== PP_1078 ABC transporter, ATP-binding protein, putative in Pseudomonas putida [Q88NX5] ==

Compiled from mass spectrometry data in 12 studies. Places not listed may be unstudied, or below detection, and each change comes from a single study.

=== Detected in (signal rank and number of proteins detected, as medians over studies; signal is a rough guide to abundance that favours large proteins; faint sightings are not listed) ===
cultured cells — no. 1200 of 2100 (10 studies, middle half 1100 to 1400)

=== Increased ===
engineered Pseudomonas putida KT2440 strain grown in M9 minimal medium; p-coumarate added to D-alanine and L-malate vs D-alanine and L-malate alone: 3.6× (n=3)
Pseudomonas putida KT2440 strain HGL0638 cultured in M9 glucose medium; isoprenol vs no isoprenol: 1.6× (n=3)
genome-reduced Pseudomonas putida KT2440 SEM1.4 cells grown on acetate minimal medium; acetate-evolved clone vs parental strain, both grown in 100 mM acetate: 2.3× (n=4)
genome-reduced Pseudomonas putida KT2440 SEM1.4 cells grown on acetate minimal medium; gacA E197K and fabB L77P double mutant vs parental strain, both grown in 100 mM acetate: 2.3× (n=4)

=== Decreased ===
engineered Pseudomonas putida KT2440 strain 2162 cells; gacA deletion vs parent strain: 7.3× (n=4)
Pseudomonas putida KT2440 wild-type strain cultures; acetate vs glucose as carbon source: 1.6× (n=3)
Pseudomonas putida KT2440 engineered strain 2595; 48 h vs 8 h in deepwell plates: quantified only in deepwell 8 h (n=3)
Pseudomonas putida KT2440 engineered strain 2595; 24 h vs 8 h in tubes: 7.3× (n=3)
Pseudomonas putida KT2440 CRISPRi strains engineered for isoprenol production; CRISPRi PP_0368+PP_0528+PP_0812 vs control strain: 2× (n=3)
Pseudomonas putida KT2440 CRISPRi strains engineered for isoprenol production; CRISPRi PP_0751+PP_4191 vs control strain: 2.2× (n=3)
Pseudomonas putida KT2440 CRISPRi strains engineered for isoprenol production; CRISPRi PP_0812+PP_0813 vs control strain: 2.1× (n=3)